# Ubiquitin-activating enzyme E1 C-terminal domain-containing protein (UBA6) in Felis catus

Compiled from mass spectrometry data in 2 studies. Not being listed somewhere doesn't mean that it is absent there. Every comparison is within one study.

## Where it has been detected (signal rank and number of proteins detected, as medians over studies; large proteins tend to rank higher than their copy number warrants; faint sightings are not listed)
oocytes	no. 1100 of 3200 (1 study)
renal medulla	no. 1000 of 2400 (1 study)
renal cortex	no. 1200 of 2600 (1 study)